**Mouse spleen metabolites after 8 Gy total-body irradiation (negative-mode LC-MS)**

Saline-infused control mice were given 8 Gy of cesium-137 radiation, split into two doses three hours apart, or no irradiation. Spleens were harvested four days after exposure and their polar metabolites measured in negative ion mode. At this dose the radiosensitive lymphoid and hematopoietic cells of the spleen are largely destroyed.

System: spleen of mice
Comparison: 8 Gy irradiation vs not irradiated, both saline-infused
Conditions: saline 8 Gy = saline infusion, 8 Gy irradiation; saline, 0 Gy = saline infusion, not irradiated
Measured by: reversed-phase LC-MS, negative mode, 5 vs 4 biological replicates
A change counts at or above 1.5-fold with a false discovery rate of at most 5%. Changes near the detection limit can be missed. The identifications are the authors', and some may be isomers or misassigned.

Of 85 compounds compared, 9 were higher and 11 lower in “saline 8 Gy” than in “saline, 0 Gy”.

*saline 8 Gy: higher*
6-Phosphogluconolactone — 4.4×
Maltose or Sucrose — 4.1×
Glucose — 2.4×
Fructose 6-phosphate — 2.2×
N-Acetylneuraminic acid — 1.9×
N-Glycolylneuraminic acid — 1.8×
2-Aminomuconic acid — 1.8×
UMP — 1.8×
5,6-Dihydrothymine — 1.5×

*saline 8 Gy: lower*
ATP — 10×
Quinolinic acid — 6.7×
GDP — 5.1×
Thymidine — 4.6×
ADP — 4.2×
Phosphoenolpyruvic acid — 3.9×
Arabitol or Xylitol or Ribitol — 2.3×
Succinic acid — 2.2×
3-Sulfocatechol — 2.1×
Allantoin — 1.7×
Phosphoethanolamine — 1.6×

ATP dropped about tenfold, with ADP, GDP and phosphoenolpyruvate also markedly lower. In contrast, glucose, fructose 6-phosphate and 6-phosphogluconolactone rose. Quinolinic acid and thymidine fell strongly. Nucleotide levels are also sensitive to how quickly tissue is frozen.